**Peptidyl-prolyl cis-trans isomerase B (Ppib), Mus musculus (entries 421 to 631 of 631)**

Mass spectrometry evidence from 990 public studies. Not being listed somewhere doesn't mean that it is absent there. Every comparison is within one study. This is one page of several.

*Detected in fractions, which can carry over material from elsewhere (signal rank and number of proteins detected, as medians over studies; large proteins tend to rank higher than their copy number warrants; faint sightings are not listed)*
primary myoblasts, cytoplasm [#210 of 3800 (1 study)]
liver, post-nuclear supernatant [#210 of 3800 (1 study)]
J774 macrophages, light membranes [#190 of 3100 (1 study)]
liver, pericentric heterochromatin [#160 of 2100 (1 study)]
liver, cytoplasm [#280 of 6600 (1 study)]
liver, nuclear extract [#280 of 6500 (1 study)]
3T3-J2 fibroblasts, culture medium [#120 of 1100 (1 study)]
Melan-a cells, culture medium [#110 of 850 (1 study)]
mouse embryonic fibroblasts, extracellular vesicles [#74 of 380 (1 study)]
Tm1 cells, culture medium [#120 of 940 (1 study)]
leptotene/zygotene spermatocytes, chromatin [#160 of 1700 (1 study)]
fibroblasts, culture medium [#170 of 1900 (2 studies, 140 to 200)]
adipocytes, extracellular vesicles [#160 of 1800 (1 study)]
mesothelial cells, cytosol [#250 of 4200 (1 study)]
tail tendon, soluble fraction [#200 of 2600 (1 study)]
induced regulatory T cells, cell surface [#200 of 2400 (1 study)]
retina outer nuclear layer, outer nuclear layer [#230 of 3200 (1 study)]
GT1-7 cells, mitochondria [#240 of 3400 (1 study)]
frontal cortex, synaptosomes [#230 of 3000 (1 study)]
RAW264.7 cells, extracellular vesicles [#140 of 930 (1 study)]
brain, extracellular vesicles [#180 of 1700 (4 studies, 130 to 220)]
kidney, nuclear extract [#390 of 7200 (1 study)]
cortical neurons, membranes [#220 of 1900 (1 study)]
C2C12 cells, nucleus [#380 of 5800 (1 study)]
bone marrow c-Kit+ cells, culture medium [#160 of 1000 (1 study)]
liver, membranes [#300 of 3500 (1 study)]
E0771 LM2 cells, plasma membrane [#300 of 3300 (1 study)]
SCLC cells, extracellular vesicles [#250 of 2300 (1 study)]
astrocytes, culture medium [#300 of 3400 (1 study)]
primary neurons, culture medium [#110 of 470 (1 study)]
liver, nucleus [#280 of 2800 (1 study)]
cerebral cortex, synaptoneurosomes [#500 of 8600 (1 study)]
bone marrow-derived macrophages, culture medium [#190 of 1200 (1 study)]
small intestine, extracellular vesicles [#160 of 900 (1 study)]
kidney, extracted fraction [#260 of 2300 (1 study)]
lung, nuclear extract [#470 of 7400 (1 study)]
embryonic stem cells, nucleus [#360 of 4200 (3 studies, 340 to 760)]
Renca cells, extracellular vesicles [#160 of 840 (1 study)]
MC38 cells, culture medium [#240 of 1800 (1 study)]
tail tendon, high salt/SDS extract [#200 of 1100 (1 study)]
intestinal organoids, mitochondria [#300 of 2700 (1 study)]
skeletal muscle, soluble fraction [#330 of 3100 (1 study)]
embryonic fibroblasts, chromatin gradient fraction 2 [#260 of 1900 (1 study)]
4T1 cells, extracellular vesicles [#200 of 1100 (1 study)]
C2C12 myotubes, culture medium [#210 of 1200 (1 study)]
bone marrow neutrophils, neutrophil extracellular traps [#420 of 4600 (1 study)]
embryonic stem cells, acid-extracted histones [#220 of 1200 (1 study)]
RAW264.7 cells, culture medium [#170 of 680 (1 study)]
retina photoreceptor segments, photoreceptor segments [#360 of 3000 (1 study)]
hepatocytes, culture medium [#240 of 1400 (1 study)]
cortical neurons, axons [#230 of 1100 (1 study)]
cancer-associated fibroblasts, culture medium [#400 of 3400 (1 study)]
brain, synaptoneurosomes [#460 of 4300 (1 study)]
lung, soluble fraction [#340 of 1900 (1 study)]
hippocampus, synaptosomes [#440 of 3100 (5 studies, 300 to 700)]
lung, insoluble fraction [#350 of 2000 (1 study)]
brown adipose tissue, mitochondria [#430 of 2700 (2 studies, 280 to 580)]
Engelbreth-Holm-Swarm sarcoma, extracellular matrix [#340 of 1600 (1 study)]
cerebral cortex, synaptosomes [#750 of 8100 (1 study)]
embryonic stem cells, cytosol [#490 of 3300 (1 study)]
gastrocnemius muscle, soluble fraction [#570 of 4300 (1 study)]
heart, mitochondria [#390 of 1900 (2 studies, 350 to 420)]
blood serum, VLDL [#280 of 960 (1 study)]
heart left ventricle, soluble fraction [#560 of 3800 (1 study)]
striatum, synaptosomes [#800 of 7800 (1 study)]
kidney tubular epithelial cells, mitochondria [#340 of 1400 (1 study)]
brain and spinal cord, myelin [#620 of 4400 (1 study)]
prostate dorsolateral lobe, extracellular matrix [#320 of 1200 (1 study)]
T-cell blasts, T-cell immunological synaptosomes [#550 of 3300 (1 study)]
cortical neuron neurites, neurites [#640 of 4500 (1 study)]
inferior colliculus, synaptosome-enriched P2 fraction [#670 of 4700 (1 study)]
testis, 80S ribosomes [#370 of 1300 (1 study)]
bone marrow, cytoplasm [#860 of 7300 (1 study)]
hippocampus, P2 membrane fraction [#560 of 2900 (1 study)]
liver, extracellular vesicles [#380 of 1400 (1 study)]
splenic dendritic cells, plasma membrane [#390 of 1400 (1 study)]
brain, membranes [#620 of 3400 (3 studies, 250 to 1200)]
hippocampus, cytosol [#950 of 7800 (1 study)]
cerebral cortex, cytosol [#1000 of 8200 (1 study)]
cerebral cortex, synaptic fraction [#460 of 1700 (1 study)]
MC3T3-E1 cells, matrix vesicles [#460 of 1600 (1 study)]
heart, membranes [#700 of 3800 (2 studies, 360 to 1000)]
brain, nucleus [#640 of 3100 (1 study)]
T-cell blasts, exosomes [#660 of 3100 (1 study)]
spinal cord, insoluble fraction [#730 of 3800 (1 study)]
brain, myelin [#470 of 1600 (1 study)]
brain, pericentric heterochromatin [#640 of 2800 (1 study)]
pluripotent stem cells, chromatin [#910 of 5600 (1 study)]
embryonic stem cells, chromatin [#980 of 6100 (2 studies, 620 to 1300)]
bone marrow-derived dendritic cells, phagosomes [#620 of 2300 (1 study)]
iKras PDAC cells, OOPS organic phase [#670 of 2600 (1 study)]
striatum, synaptic membranes [#680 of 2700 (2 studies, 610 to 750)]
RAW264.7 cells, phagosomes [#710 of 2800 (1 study)]
brain, mitochondria [#670 of 2400 (1 study)]
retina, membranes [#940 of 4200 (1 study)]
MH-S cells, extracellular vesicles [#1100 of 4300 (1 study)]
brain endothelial cells, extracellular vesicles [#1500 of 4900 (1 study)]

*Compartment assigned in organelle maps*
endoplasmic reticulum and golgi apparatus [E14TG2a cells]
endoplasmic reticulum [cortical neurons]

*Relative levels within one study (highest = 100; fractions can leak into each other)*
2-cell embryo 100, 4-cell embryo 99, 1-cell embryo 94, metaphase II oocytes 88, down to morula 45
liver 100, lung 67, spleen 67, kidney 59, down to skeletal muscle 32
liver 100, kidney 46, brain 20
intestinal crypt (Paneth cell-enriched) 100, intestinal smooth muscle 55, intestinal villus 40
kidney 100, spleen 60, lung 42, thymus 38
4-cell embryo 100, late 2-cell embryo 90, late 1-cell embryo 81, MII oocytes 76, down to morula 49
liver pericentric heterochromatin 100, liver nucleus 65, brain nucleus 17, brain pericentric heterochromatin 11
cultured microglia 100, microglia 38, BV-2 cells 24
liver 100, kidney 44, brain 24
stomach 100, liver 85, large intestine 83, subcutaneous white adipose tissue 58, down to brain 15
paw skin 100, dorsal root ganglion 89, sciatic nerve 59, dorsal spinal cord 42
fractions of neural stem cells: nucleus 100, whole 30, cytosol 15
fractions of 4T1 cells: motile vesicles 100, blebbisomes 15, 2800 g pellet 8, large extracellular vesicles 4, down to small extracellular vesicles 1

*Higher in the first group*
conditioned medium of lethally irradiated mouse 3T3-J2 fibroblast feeder cells; low-quality vs standard-quality feeder layer, medium at 6 h: 2.8x (n=3)
conditioned medium of lethally irradiated mouse 3T3-J2 fibroblast feeder cells; low-quality vs standard-quality feeder layer, medium at 16 h: 7.2x (n=3)
adipocyte-derived extracellular vesicles from epididymal white adipose tissue of male C57BL/6J mice, isolated by ultracentrifugation; obese vs lean mice, ultracentrifugation-isolated AdEVs: 1.5x (n=4)
aorta arch of adult male Ldlr-/- mice; high-fat diet vs normal chow diet: 1.5x (n=5)
aorta segments of adult male Apoe-/- mice; angiotensin II infusion vs saline: 2.1x (n=48)
aorta segments of adult male Ldlr-/- mice; angiotensin II infusion vs saline: 1.7x (n=48)
bone marrow-derived macrophages from mice; LPS (48 h) vs untreated, wild type: 1.5x (n=3)
myelin purified from brains of mice; Fa2h knockout vs wild type, at 13 months of age: 1.6x (n=3)
cochleae of male BALB/c mice vs cochleae of adult male BALB/c mice; neonatal vs normal-hearing adult: 3.9x (n=3)
decellularized extracellular matrix of colon from mice; DSS colitis day 80 vs healthy: 6.5x (n=5)
corpus callosum of mice; lysolecithin lesion at 7 dpi vs no injection: 1.6x (n=4)
corpus callosum of mice; lysolecithin lesion at 14 dpi vs no injection: 1.6x (n=5)
primary cortico-hippocampal neurons from Atg16l1flox:CAG-CreTmx mice cultured in vitro; Atg16l1 knockout (tamoxifen) vs wild type (ethanol): 1.5x (n=3)
mouse embryonic fibroblasts and early iPSC colonies during reprogramming with Yamanaka factors; CYLD-deficient vs wild-type, day 3 of reprogramming: 1.8x (n=3)
mouse embryonic stem cell-derived gastruloids; 120 h vs 0 h: 1.5x (n=3)
ultrapure mitochondria isolated from hearts of 17-week-old mice; Ssbp1 knockout vs control: 1.4x (n=5)
heart tissue of mice; heterozygous Chchd10 mutant knock-in vs wild type: 1.5x (n=4)
hearts of mice; AAV wild-type Rbm20 vs PBS, in wild-type mice: 1.4x (n=4)
hippocampus of adult male C57BL/6 mice; chronic restraint stress vs no stress, both on control diet: quantified only in stress (n=8)
Slc33a1 knockout KPK mouse lung cancer cells; Slc33a1 knockout with empty vector vs Slc33a1 cDNA add-back: 1.5x (n=3)
mitochondria isolated from liver of adult C3H/HeJ mice; DEN-induced tumor vs saline-treated liver: 2.3x (n=8)
mitochondria isolated from liver of adult C3H/HeJ mice; DEN-induced tumor vs nontumor tissue of DEN-treated mice: 2.4x (n=9)
liver of C57BL/6N-background mice; Apc/Smad4 intestinal cancer cachexia vs wild-type littermates, females: 1.4x (n=2)
liver of C57BL/6N-background mice; Apc/Smad4 intestinal cancer cachexia vs wild-type littermates, males: 1.7x (n=2)
liver of BALB/c nude mice; SEKI melanoma xenograft cachexia vs tumour-free controls, females: 1.7x (n=2)
liver of BALB/c nude mice; SEKI melanoma xenograft cachexia vs tumour-free controls, males: 1.5x (n=2)
livers of adult female mice after 24 h fasting; hepatocyte Tsc1 knockout with RagA GTP vs wild type: 1.3x (n=4)
cytoplasmic fraction of livers from 3-month-old C57BL/6 mice; hepatocyte-specific Atg7 knockout vs control: 1.6x
cytoplasmic fraction of livers from 3-month-old C57BL/6 mice; hepatocyte Atg7 knockout with p62 S351A vs control: 1.5x
cytoplasmic fraction of livers from 3-month-old C57BL/6 mice; hepatocyte Atg7 knockout with p62 T352A vs control: 1.6x
cultured primary mouse mast cells; IgE, IL-4 and IL-33 vs untreated: 1.6x (n=4)
matrix vesicles isolated from extracellular matrix of MC3T3-E1 mouse osteoblast cultures; day 21 vs day 7 of osteogenic differentiation: 1.7x (n=3)
oocyte-like cells (mini-oocytes) induced in culture from mouse embryonic stem cells vs fully grown oocytes collected from ovaries of mice; 4F mini-oocytes (day 21) vs in vivo fully grown oocytes: 1.9x (n=3)
mouse NIH-3T3 fibroblasts; valinomycin with oleic acid vs valinomycin alone: 2x (n=3)
islets of Langerhans from young adult mice; beta-cell Atg7 knockout vs littermate control: 1.6x (n=3)
primary hepatocytes isolated from liver of adult male C57BL/6NTac mice and 2D-cultured vs liver of adult male C57BL/6NTac mice; 24 h 2D culture of primary hepatocytes vs whole liver: 2.5x (n=8)
sorted blood reticulocytes of mice; Maea conditional knockout (Vav1-Cre) vs wild type: 1.3x (n=2)
right ventricle of mice; Pkp2 conditional knockout vs control: 1.8x (n=5)
sorted male germ cells from mouse testis; zygotene vs leptotene spermatocytes: 1.8x (n=3)
flow-sorted splenic CD4+ T cells from Plasmodium chabaudi-infected mice at day 6 of infection; activated (CD11a-positive) vs control (CD11a-negative) CD4+ T cells, in P2rx7 knockout mice: 1.5x (n=3)
superior mesenteric artery of 14-week-old mice; smooth muscle-specific LRP1 knockout vs wild type: 1.9x (n=4)
laser-capture microdissected tail tendon bundles of C57BL/6 mouse embryos; embryonic day 14.5 vs embryonic day 12.5: 2.3x (n=3)
testis of 11-month-old male mice; human aromatase overexpression (AROM+) vs wild type: 1.6x (n=3)

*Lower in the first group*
secreted proteins in concentrated culture supernatant of mouse 9091 pancreatic cancer cells; trametinib plus nintedanib (3 days) vs untreated: 4.9x (n=3)
secreted proteins in concentrated culture supernatant of mouse 9091 pancreatic cancer cells; trametinib plus nintedanib (7 days) vs untreated: 3.4x (n=3)
primary B cells from mouse lymph nodes; MYCi361 vs untreated, both activated: 3.2x (n=3)
brain of C57BL/6J mice; 4 weeks vs 1 week of age: 2x (n=9)
crude synaptic vesicle fraction from brains of mice; 3 months vs 1 month old, wild type: 1.5x (n=3)
anti-CD3-activated CD8 T cells from spleens of OT-I/Cas9 mice, expanded in culture; AGN192403 vs vehicle: 3.1x (n=3)
anti-CD3-activated CD8 T cells from spleens of OT-I/Cas9 mice, expanded in culture; Tmed10 knockout vs non-targeting control sgRNA: 3.8x (n=6)
mouse embryonic fibroblasts and early iPSC colonies during reprogramming with Yamanaka factors; day 3 vs day 0 of reprogramming, wild-type: 1.7x (n=3)
inguinal white adipose tissue of adult male C57BL/6J mice; high-fat diet-induced obesity vs chow-fed control: 2.1x (n=5)
quiescent primary lung fibroblasts from mice, grown to confluence in culture; 450 mOsm/l medium vs 350 mOsm/l control, both at 37 °C: 1.9x (n=2)
quiescent primary lung fibroblasts from mice, grown to confluence in culture; 32 °C vs 37 °C, both in 350 mOsm/l medium: 1.4x (n=2)
SILAC heavy-labelled mouse MIN6 insulinoma cells; lean-mouse adipocyte EVs (ultracentrifugation) vs vehicle: 1.6x (n=4)
mouse NIH-3T3 fibroblasts; valinomycin vs vehicle: 2x (n=3)
conditioned medium of cultured pancreatic cancer cells derived from KPCP mouse tumors; BB94 vs DMSO: 1.8x (n=3)
microvesicles isolated from culture medium of mouse RAW 264.7 macrophages; Mycobacterium abscessus infection vs uninfected: 1.7x (n=3)
sciatic nerve of C57BL/6J mice; 14-week-old vs 4-week-old females: 1.5x (n=3)
back skin of mice; old vs young: 1.4x (n=4)

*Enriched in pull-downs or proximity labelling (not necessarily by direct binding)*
BiCAP GFP-trap pull-downs of FAM134B1-Venus fragment complexes from C2C12 myotubes; doxycycline-induced V2 complementation vs no doxycycline: 2.2x (n=4)
BiCAP GFP-trap pull-downs of FAM134B1-Venus fragment complexes from C2C12 myotubes; FAM134B1/FAM134B2 complex pull-down vs uninduced control: 2.6x (n=4)
streptavidin pull-downs of BirA*-fusion proximity labeling in mouse embryonic fibroblasts (MEFs); BirA*-Roquin-1 pull-down vs BirA* alone: 6.1x (n=4)
nuclear extracts of mouse embryonic stem cells incubated with beads; Klf2 pull-down vs control pull-down: quantified only in Klf2 pull-down (n=2, technical repeats)
streptavidin pull-downs from mouse embryonic stem cells stably expressing BirA* fusion proteins; BirA*-LSD1 pull-down vs BirA*-NLS, retinoic acid for 24 h: 5.2x (n=4)
EU-RNA click-chemistry pull-downs from mouse embryonic stem cells; EU-labelled vs no-EU control, 0 h of NANOG degradation: quantified only in EU 0 h (n=3)
EU-RNA click-chemistry pull-downs from mouse embryonic stem cells; EU-labelled vs no-EU control, 2 h of NANOG degradation: 4.9x (n=3)
EU-RNA click-chemistry pull-downs from mouse embryonic stem cells; EU-labelled vs no-EU control, 6 h of NANOG degradation: 3.7x (n=3)
ovaries of adult mice, chromatin pull-downs; Foxl2 ChIP-SICAP vs no-antibody control: quantified only in Foxl2 ChIP (n=2)
chromatin from ovaries of 8-week-old C57BL/6 mice; FOXL2 antibody pull-down vs no-antibody control, 8 weeks: quantified only in 8 wk FOXL2 (n=4)
nucleic acid affinity pull-downs from lysates of mouse RAW 264.7 macrophages; RNA:ISD hybrid vs single-stranded ISD DNA: quantified only in RNA:DNA hybrid (n=4)
sciatic nerve axoplasm of mice, pulled down with biotinylated RNA; B2 SINE 5' fragment RNA pull-down vs biotin-only pull-down: 5.2x (n=3)
sciatic nerve axoplasm of mice, pulled down with biotinylated RNA; B2 SINE 3' fragment RNA pull-down vs biotin-only pull-down: 3.6x (n=3)

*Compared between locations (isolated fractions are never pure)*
Mus musculus 4T1 cells; big EVs vs small EVs: quantified only in big EVs (n=3)
extracellular vesicles from mouse 4T1 breast cancer cells; MoVes vs small EVs: 110x higher (n=3)
extracellular vesicles from mouse 4T1 breast cancer cells; MoVes vs large EVs: 20x higher (n=3)
Mus musculus; isolated brain endothelial cells vs full brain tissue: 4.8x higher (n=4)
Mus musculus; secretory progenitors and deep crypt secretory cells vs stem cells: 1.8x higher (n=3)
Mus musculus; tuft cells vs secretory progenitors and deep crypt secretory cells: 2.2x lower (n=3)
Mus musculus; dorsal spinal cord vs dorsal root ganglia: 2.1x lower (n=6)
laser-capture microdissected regions of mouse small intestine; crypt region (Paneth cell-enriched) vs villi: 2.5x higher (n=3)
laser-capture microdissected regions of mouse small intestine; crypt region (Paneth cell-enriched) vs smooth muscle: 1.8x higher (n=3)
Mus musculus; kidney vs brain: 2.3x higher (n=2)
Mus musculus; kidney vs brain: 1.8x higher (n=2)
Mus musculus nuclear extract; kidney vs liver, ZT4: 1.6x lower (n=3)
Mus musculus nuclear extract; kidney vs liver, ZT7: 2.6x lower (n=3)
Mus musculus nuclear extract; kidney vs liver, ZT10: 1.7x lower (n=3)
Mus musculus; liver vs kidney: 1.7x higher (n=4)
Mus musculus; liver vs brain: 5.1x higher (n=2)
Mus musculus; liver vs brain: 4.2x higher (n=2)
Mus musculus; lung vs kidney: 2.8x lower (n=3)
mouse neural stem cells; nucleus vs whole cell input: 3.3x higher (n=4)
mouse neural stem cells; nucleus vs cytosol: 6.8x higher (n=4)
Mus musculus; outer nuclear layer vs photoreceptor segments, in control mice: 1.5x higher (n=6)
Mus musculus T-cell blasts; TIS vs parental cell lysate: 2x lower (n=3)
Mus musculus T-cell blasts; exosomes vs parental cell lysate: 1.9x lower (n=3)
Mus musculus T-cell blasts; TIS vs parental cell lysate: 2.1x lower (n=3)
Mus musculus T-cell blasts; exosomes vs parental cell lysate: 2.1x lower (n=3)
Mus musculus; thymus vs spleen: 1.8x lower (n=3)